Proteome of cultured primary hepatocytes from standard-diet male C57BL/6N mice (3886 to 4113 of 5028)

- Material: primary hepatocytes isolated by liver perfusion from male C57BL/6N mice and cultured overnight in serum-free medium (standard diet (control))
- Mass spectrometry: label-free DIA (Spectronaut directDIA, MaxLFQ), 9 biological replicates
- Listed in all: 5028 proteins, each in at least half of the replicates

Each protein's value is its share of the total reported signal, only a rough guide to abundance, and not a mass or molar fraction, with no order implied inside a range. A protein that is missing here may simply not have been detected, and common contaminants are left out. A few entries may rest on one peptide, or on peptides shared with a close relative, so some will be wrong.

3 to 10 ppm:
{"gene": "1700009N14Rik", "protein": "GTP-binding nuclear protein Ran"}
{"gene": "Aasdhppt", "protein": "L-aminoadipate-semialdehyde dehydrogenase-phosphopantetheinyl transferase"}
{"gene": "Acyp2", "protein": "Acylphosphatase-2"}
{"gene": "Add1", "protein": "Alpha-adducin"}
{"gene": "Adprh", "protein": "ADP-ribosylhydrolase ARH1"}
{"gene": "Adtrp", "protein": "Androgen-dependent TFPI-regulating protein"}
{"gene": "Ago1", "protein": "Protein argonaute-1"}
{"gene": "Ahcyl2", "protein": "Putative adenosylhomocysteinase 3"}
{"gene": "Akap13", "protein": "A-kinase anchor protein 13"}
{"gene": "Akr1b8", "protein": "Aldose reductase-related protein 2"}
{"gene": "Akt1", "protein": "RAC-alpha serine/threonine-protein kinase"}
{"gene": "Ank3", "protein": "Ankyrin-3"}
{"gene": "Ankle2", "protein": "Ankyrin repeat and LEM domain-containing protein 2"}
{"gene": "Ankrd28", "protein": "Serine/threonine-protein phosphatase 6 regulatory ankyrin repeat subunit A"}
{"gene": "Arfrp1", "protein": "ADP-ribosylation factor-related protein 1"}
{"gene": "Arhgap12", "protein": "Rho GTPase-activating protein 12"}
{"gene": "Arhgdib", "protein": "Rho GDP-dissociation inhibitor 2"}
{"gene": "Arl2", "protein": "ADP-ribosylation factor-like protein 2"}
{"gene": "Arrb2", "protein": "Beta-arrestin-2"}
{"gene": "Arvcf", "protein": "Splicing regulator ARVCF"}
{"gene": "Aspa", "protein": "Aspartoacylase"}
{"gene": "Atp5if1", "protein": "ATPase inhibitor, mitochondrial"}
{"gene": "Atpaf1", "protein": "ATP synthase mitochondrial F1 complex assembly factor 1"}
{"gene": "Aven", "protein": "Cell death regulator Aven"}
{"gene": "B4galt7", "protein": "Beta-1,4-galactosyltransferase 7"}
{"gene": "B4gat1", "protein": "Beta-1,4-glucuronyltransferase 1"}
{"gene": "Bag1", "protein": "BAG family molecular chaperone regulator 1"}
{"gene": "Bag5", "protein": "BAG family molecular chaperone regulator 5"}
{"gene": "Bckdk", "protein": "Branched-chain alpha-ketoacid dehydrogenase kinase"}
{"gene": "C1galt1c1", "protein": "C1GALT1-specific chaperone 1"}
{"gene": "C1rl", "protein": "Complement C1r subcomponent-like protein"}
{"gene": "Carnmt1", "protein": "Carnosine N-methyltransferase"}
{"gene": "Ccdc43", "protein": "Coiled-coil domain-containing protein 43"}
{"gene": "Cd44", "protein": "CD44 antigen"}
{"gene": "Cdc123", "protein": "Translation initiation factor eIF2 assembly protein"}
{"gene": "Cdk17", "protein": "Cyclin-dependent kinase 17"}
{"gene": "Cdk2", "protein": "Cyclin-dependent kinase 2"}
{"gene": "Cdkn1b", "protein": "Cyclin-dependent kinase inhibitor 1B"}
{"gene": "Cenpv", "protein": "Centromere protein V"}
{"gene": "Chm", "protein": "Rab proteins geranylgeranyltransferase component A 1"}
{"gene": "Chmp4c", "protein": "Charged multivesicular body protein 4c"}
{"gene": "Cnot10", "protein": "CCR4-NOT transcription complex subunit 10"}
{"gene": "Coa6", "protein": "Cytochrome c oxidase assembly factor 6 homolog"}
{"gene": "Commd1", "protein": "COMM domain-containing protein 1"}
{"gene": "Cpsf1", "protein": "Cleavage and polyadenylation specificity factor subunit 1"}
{"gene": "Csrp1", "protein": "Cysteine and glycine-rich protein 1"}
{"gene": "Cybc1", "protein": "Cytochrome b-245 chaperone 1"}
{"gene": "Daglb", "protein": "Diacylglycerol lipase-beta"}
{"gene": "Dctn5", "protein": "Dynactin subunit 5"}
{"gene": "Dcun1d2", "protein": "DCN1-like protein 2"}
{"gene": "Ddx18", "protein": "ATP-dependent RNA helicase DDX18"}
{"gene": "Ddx28", "protein": "Probable ATP-dependent RNA helicase DDX28"}
{"gene": "Depdc7", "protein": "DEP domain-containing protein 7"}
{"gene": "Dhrs9", "protein": "Dehydrogenase/reductase SDR family member 9"}
{"gene": "Dis3l2", "protein": "DIS3-like exonuclease 2"}
{"gene": "Dmac2", "protein": "Distal membrane-arm assembly complex protein 2"}
{"gene": "Dnmt1", "protein": "DNA (cytosine-5)-methyltransferase 1"}
{"gene": "Dpagt1", "protein": "UDP-N-acetylglucosamine--dolichyl-phosphate N-acetylglucosaminephosphotransferase"}
{"gene": "Dph2", "protein": "2-(3-amino-3-carboxypropyl)histidine synthase subunit 2"}
{"gene": "Dus3l", "protein": "tRNA-dihydrouridine(47) synthase [NAD(P)(+)]"}
{"gene": "Edc3", "protein": "Enhancer of mRNA-decapping protein 3"}
{"gene": "Efr3a", "protein": "Protein EFR3 homolog A"}
{"gene": "Eif2d", "protein": "Eukaryotic translation initiation factor 2D"}
{"gene": "Elmod2", "protein": "ELMO domain-containing protein 2"}
{"gene": "Evi5", "protein": "Ecotropic viral integration site 5 protein"}
{"gene": "Exoc1", "protein": "Exocyst complex component 1"}
{"gene": "Exoc6b", "protein": "Exocyst complex component 6B"}
{"gene": "Fadd", "protein": "FAS-associated death domain protein"}
{"gene": "Fam3a", "protein": "Protein FAM3A"}
{"gene": "Fas", "protein": "Tumor necrosis factor receptor superfamily member 6"}
{"gene": "Fastkd2", "protein": "FAST kinase domain-containing protein 2, mitochondrial"}
{"gene": "Fen1", "protein": "Flap endonuclease 1"}
{"gene": "Fndc3b", "protein": "Fibronectin type III domain-containing protein 3B"}
{"gene": "Foxk1", "protein": "Forkhead box protein K1"}
{"gene": "Frg1", "protein": "Protein FRG1"}
{"gene": "Gabarapl1", "protein": "Gamma-aminobutyric acid receptor-associated protein-like 1"}
{"gene": "Gabpa", "protein": "GA-binding protein alpha chain"}
{"gene": "Gimd1", "protein": "GTPase IMAP family member GIMD1"}
{"gene": "Glmn", "protein": "Glomulin"}
{"gene": "Gpat3", "protein": "Glycerol-3-phosphate acyltransferase 3"}
{"gene": "Grb14", "protein": "Growth factor receptor-bound protein 14"}
{"gene": "Grk2", "protein": "Beta-adrenergic receptor kinase 1"}
{"gene": "Gtf2e1", "protein": "General transcription factor IIE subunit 1"}
{"gene": "Gtf2e2", "protein": "General transcription factor IIE subunit 2"}
{"gene": "Gtf2h2", "protein": "General transcription factor IIH subunit 2"}
{"gene": "H2ax", "protein": "Histone H2AX"}
{"gene": "Hdgfl2", "protein": "Hepatoma-derived growth factor-related protein 2"}
{"gene": "Hexim1", "protein": "Protein HEXIM1"}
{"gene": "Igf2r", "protein": "Cation-independent mannose-6-phosphate receptor"}
{"gene": "Il1rn", "protein": "Interleukin-1 receptor antagonist protein"}
{"gene": "Impa2", "protein": "Inositol monophosphatase 2"}
{"gene": "Itga3", "protein": "Integrin alpha-3"}
{"gene": "Itsn1", "protein": "Intersectin-1"}
{"gene": "Kdsr", "protein": "3-ketodihydrosphingosine reductase"}
{"gene": "Kif2a", "protein": "Kinesin-like protein KIF2A"}
{"gene": "Larp1b", "protein": "La ribonucleoprotein 1B"}
{"gene": "Limd1", "protein": "LIM domain-containing protein 1"}
{"gene": "Lipt1", "protein": "Lipoyl amidotransferase LIPT1, mitochondrial"}
{"gene": "Lrrc41", "protein": "Leucine-rich repeat-containing protein 41"}
{"gene": "Lsm6", "protein": "U6 snRNA-associated Sm-like protein LSm6"}
{"gene": "Ltn1", "protein": "E3 ubiquitin-protein ligase listerin"}
{"gene": "Luzp1", "protein": "Leucine zipper protein 1"}
{"gene": "Macroh2a1", "protein": "Core histone macro-H2A.1"}
{"gene": "Mapk8", "protein": "Mitogen-activated protein kinase 8"}
{"gene": "Mapkap1", "protein": "Target of rapamycin complex 2 subunit MAPKAP1"}
{"gene": "Mcm7", "protein": "DNA replication licensing factor MCM7"}
{"gene": "Mettl1", "protein": "tRNA (guanine-N(7)-)-methyltransferase"}
{"gene": "Mettl13", "protein": "eEF1A lysine and N-terminal methyltransferase"}
{"gene": "Mfge8", "protein": "Lactadherin"}
{"gene": "Micu1", "protein": "Calcium uptake protein 1, mitochondrial"}
{"gene": "Mlf2", "protein": "Myeloid leukemia factor 2"}
{"gene": "Mms19", "protein": "MMS19 nucleotide excision repair protein homolog"}
{"gene": "Mrm3", "protein": "rRNA methyltransferase 3, mitochondrial"}
{"gene": "Msh2", "protein": "DNA mismatch repair protein Msh2"}
{"gene": "Mup17", "protein": "Major urinary protein 17"}
{"gene": "Myo5b", "protein": "Unconventional myosin-Vb"}
{"gene": "Naaa", "protein": "N-acylethanolamine-hydrolyzing acid amidase"}
{"gene": "Ncbp2", "protein": "Nuclear cap-binding protein subunit 2"}
{"gene": "Ndufab1", "protein": "Acyl carrier protein, mitochondrial"}
{"gene": "Necap2", "protein": "Adaptin ear-binding coat-associated protein 2"}
{"gene": "Nedd8", "protein": "Ubiquitin-like protein NEDD8"}
{"gene": "Nelfa", "protein": "Negative elongation factor A"}
{"gene": "Nelfcd", "protein": "Negative elongation factor D"}
{"gene": "Nelfe", "protein": "Negative elongation factor E"}
{"gene": "Nme6", "protein": "Nucleoside diphosphate kinase 6"}
{"gene": "Nmrk1", "protein": "Nicotinamide riboside kinase 1"}
{"gene": "Nop2", "protein": "28S rRNA (cytosine-C(5))-methyltransferase"}
{"gene": "Nos1ap", "protein": "Carboxyl-terminal PDZ ligand of neuronal nitric oxide synthase protein"}
{"gene": "Nr3c1", "protein": "Glucocorticoid receptor"}
{"gene": "Nrbf2", "protein": "Nuclear receptor-binding factor 2"}
{"gene": "Optn", "protein": "Optineurin"}
{"gene": "Os9", "protein": "Protein OS-9"}
{"gene": "Paf1", "protein": "RNA polymerase II-associated factor 1 homolog"}
{"gene": "Pak1ip1", "protein": "p21-activated protein kinase-interacting protein 1"}
{"gene": "Pbdc1", "protein": "Protein PBDC1"}
{"gene": "Pck2", "protein": "Phosphoenolpyruvate carboxykinase [GTP], mitochondrial"}
{"gene": "Pdcd4", "protein": "Programmed cell death protein 4"}
{"gene": "Pdcl", "protein": "Phosducin-like protein"}
{"gene": "Pfkfb3", "protein": "6-phosphofructo-2-kinase/fructose-2,6-biphosphatase 3"}
{"gene": "Pgs1", "protein": "CDP-diacylglycerol--glycerol-3-phosphate 3-phosphatidyltransferase, mitochondrial"}
{"gene": "Pigu", "protein": "GPI-anchor transamidase component PIGU"}
{"gene": "Pik3c2a", "protein": "Phosphatidylinositol 4-phosphate 3-kinase C2 domain-containing subunit alpha"}
{"gene": "Pik3ca", "protein": "Phosphatidylinositol 4,5-bisphosphate 3-kinase catalytic subunit alpha isoform"}
{"gene": "Pip4k2b", "protein": "Phosphatidylinositol 5-phosphate 4-kinase type-2 beta"}
{"gene": "Pkn2", "protein": "Serine/threonine-protein kinase N2"}
{"gene": "Plekha5", "protein": "Pleckstrin homology domain containing, family A member 5"}
{"gene": "Pnkd", "protein": "Paroxysmal nonkinesiogenic dyskinesia"}
{"gene": "Pno1", "protein": "RNA-binding protein PNO1"}
{"gene": "Pnpla2", "protein": "Patatin-like phospholipase domain-containing protein 2"}
{"gene": "Pnpla6", "protein": "Patatin-like phospholipase domain-containing protein 6"}
{"gene": "Pofut1", "protein": "GDP-fucose protein O-fucosyltransferase 1"}
{"gene": "Polr2a", "protein": "DNA-directed RNA polymerase II subunit RPB1"}
{"gene": "Polr2e", "protein": "DNA-directed RNA polymerases I, II, and III subunit RPABC1"}
{"gene": "Ppih", "protein": "Peptidyl-prolyl cis-trans isomerase"}
{"gene": "Ppm1l", "protein": "Protein phosphatase 1L"}
{"gene": "Ppp1r10", "protein": "Serine/threonine-protein phosphatase 1 regulatory subunit 10"}
{"gene": "Ppp4r1", "protein": "Serine/threonine-protein phosphatase 4 regulatory subunit 1"}
{"gene": "Prrc2b", "protein": "Protein PRRC2B"}
{"gene": "Psmg4", "protein": "Proteasome assembly chaperone 4"}
{"gene": "Ptpn12", "protein": "Tyrosine-protein phosphatase non-receptor type 12"}
{"gene": "Pxk", "protein": "PX domain-containing protein kinase-like protein"}
{"gene": "Pyroxd2", "protein": "Pyridine nucleotide-disulfide oxidoreductase domain-containing protein 2"}
{"gene": "Qrich1", "protein": "Transcriptional regulator QRICH1"}
{"gene": "Qrsl1", "protein": "Glutamyl-tRNA(Gln) amidotransferase subunit A, mitochondrial"}
{"gene": "Qsox2", "protein": "Sulfhydryl oxidase 2"}
{"gene": "Qtrt1", "protein": "Queuine tRNA-ribosyltransferase catalytic subunit 1"}
{"gene": "Raf1", "protein": "RAF proto-oncogene serine/threonine-protein kinase"}
{"gene": "Ranbp10", "protein": "Ran-binding protein 10"}
{"gene": "Rapgef4", "protein": "Rap guanine nucleotide exchange factor 4"}
{"gene": "Rcc1", "protein": "Regulator of chromosome condensation"}
{"gene": "Relch", "protein": "RAB11-binding protein RELCH"}
{"gene": "Rhog", "protein": "Rho-related GTP-binding protein RhoG"}
{"gene": "Rilp", "protein": "Rab-interacting lysosomal protein"}
{"gene": "Rimoc1", "protein": "RAB7A-interacting MON1-CCZ1 complex subunit 1"}
{"gene": "Rin3", "protein": "Ras and Rab interactor 3"}
{"gene": "Rps6ka3", "protein": "Ribosomal protein S6 kinase alpha-3"}
{"gene": "Rptor", "protein": "Regulatory-associated protein of mTOR"}
{"gene": "Rsad2", "protein": "S-adenosylmethionine-dependent nucleotide dehydratase RSAD2"}
{"gene": "Saysd1", "protein": "SAYSvFN domain-containing protein 1"}
{"gene": "Sh3bgrl3", "protein": "SH3 domain-binding glutamic acid-rich-like protein 3"}
{"gene": "Shoc2", "protein": "Leucine-rich repeat protein SHOC-2"}
{"gene": "Sirt4", "protein": "NAD-dependent protein lipoamidase sirtuin-4, mitochondrial"}
{"gene": "Slc16a10", "protein": "Monocarboxylate transporter 10"}
{"gene": "Slc9a6", "protein": "Sodium/hydrogen exchanger 6"}
{"gene": "Smap", "protein": "Small acidic protein"}
{"gene": "Smu1", "protein": "WD40 repeat-containing protein SMU1"}
{"gene": "Snx8", "protein": "Sorting nexin-8"}
{"gene": "Spast", "protein": "Spastin"}
{"gene": "Spg21", "protein": "Maspardin"}
{"gene": "Sppl2a", "protein": "Signal peptide peptidase-like 2A"}
{"gene": "Stra6l", "protein": "Stimulated by retinoic acid gene 6 protein-like"}
{"gene": "Strn", "protein": "Striatin"}
{"gene": "Sugp1", "protein": "SURP and G-patch domain-containing protein 1"}
{"gene": "Supt6h", "protein": "Transcription elongation factor SPT6"}
{"gene": "Svil", "protein": "Supervillin"}
{"gene": "Sypl1", "protein": "Synaptophysin-like protein 1"}
{"gene": "Szrd1", "protein": "SUZ RNA-binding domain-containing"}
{"gene": "Tacc1", "protein": "Transforming acidic coiled-coil-containing protein 1"}
{"gene": "Tbc1d5", "protein": "TBC1 domain family member 5"}
{"gene": "Tbcd", "protein": "Tubulin-specific chaperone D"}
{"gene": "Tgfbrap1", "protein": "Transforming growth factor-beta receptor-associated protein 1"}
{"gene": "Tgtp2/Tgtp1", "protein": "T-cell-specific guanine nucleotide triphosphate-binding protein 2"}
{"gene": "Tmem106b", "protein": "Transmembrane protein 106B"}
{"gene": "Tmem62", "protein": "Transmembrane protein 62"}
{"gene": "Tnpo2", "protein": "Transportin-2"}
{"gene": "Tns2", "protein": "Tensin-2"}
{"gene": "Tom1", "protein": "Target of Myb1 membrane trafficking protein"}
{"gene": "Tom1l2", "protein": "TOM1-like protein 2"}
{"gene": "Tpm4", "protein": "Tropomyosin alpha-4 chain"}
{"gene": "Tpr", "protein": "Nucleoprotein TPR"}
{"gene": "Trappc2", "protein": "Trafficking protein particle complex subunit 2"}
{"gene": "Trappc6b", "protein": "Trafficking protein particle complex subunit 6B"}
{"gene": "Trpm3", "protein": "Transient receptor potential cation channel subfamily M member 3"}
{"gene": "Ttc33", "protein": "Tetratricopeptide repeat protein 33"}
{"gene": "Tuft1", "protein": "Tuftelin"}
{"gene": "Ube2o", "protein": "(E3-independent) E2 ubiquitin-conjugating enzyme UBE2O"}
{"gene": "Ubp1", "protein": "Upstream-binding protein 1"}
{"gene": "Uprt", "protein": "Uracil phosphoribosyltransferase homolog"}
{"gene": "Uqcc5", "protein": "Ubiquinol-cytochrome c reductase complex assembly factor 5"}
{"gene": "Uqcrh", "protein": "Cytochrome b-c1 complex subunit 6, mitochondrial"}
{"gene": "Vps11", "protein": "Vacuolar protein sorting-associated protein 11 homolog"}
{"gene": "Wdr4", "protein": "tRNA (guanine-N(7)-)-methyltransferase non-catalytic subunit WDR4"}
{"gene": "Wdr45b", "protein": "WD repeat domain phosphoinositide-interacting protein 3"}
{"gene": "Wnk1", "protein": "Serine/threonine-protein kinase WNK1"}
{"gene": "Ythdf1", "protein": "YTH domain-containing family protein 1"}
{"gene": "Yy1", "protein": "Transcriptional repressor protein YY1"}
{"gene": "Znf598", "protein": "E3 ubiquitin-protein ligase ZNF598"}
{"gene": "Zng1", "protein": "Zinc-regulated GTPase metalloprotein activator 1"}